## Purple acid phosphatase (SORBI_3007G091100), Sorghum bicolor

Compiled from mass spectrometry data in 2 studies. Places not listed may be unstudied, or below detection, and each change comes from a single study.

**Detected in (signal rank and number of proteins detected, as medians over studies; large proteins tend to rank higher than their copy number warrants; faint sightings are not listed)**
- seed — rank 5200 of 7800 (1 study)

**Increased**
- developing seeds of Sorghum bicolor; GJH1 vs BTx623, both at 22 days post anthesis: 1.8-fold (n=3)

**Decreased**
- proteins secreted into the medium of ICSB338 sorghum cell suspension cultures; heat stress (40 C, 72 h) vs control (27 C): 3.6-fold (n=3)